# Dysbindin (Dtnbp1) in Rattus norvegicus

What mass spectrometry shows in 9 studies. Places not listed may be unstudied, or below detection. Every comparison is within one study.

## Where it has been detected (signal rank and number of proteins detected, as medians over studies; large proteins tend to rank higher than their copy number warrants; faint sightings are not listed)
• PC12 cells | no. 2200 of 3900 (1 study)
• kidney tubules | no. 2900 of 5900 (1 study)
• kidney | no. 3400 of 7600 (2 studies, 3000 to 3900)
• neurointermediate lobe of pituitary | no. 4100 of 7000 (1 study)
• cultured neuronal cells | no. 4000 of 6300 (1 study)
• heart primordium | no. 5000 of 7200 (1 study)
• INS-1E cells | no. 5900 of 10000 (1 study)
• bone marrow mesenchymal stromal cells | no. 5000 of 7300 (1 study)

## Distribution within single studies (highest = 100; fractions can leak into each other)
• fractions of INS-1E cells: cytoplasm 100, whole 42, membranes 25, nucleus 9

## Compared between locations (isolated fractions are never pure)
• cytoplasm vs total lysate — Rattus norvegicus INS-1E cells — 1.8-fold higher (n=3)
• tubules vs glomeruli, after ex vivo perifusion — Rattus norvegicus — 3.3-fold higher (n=3)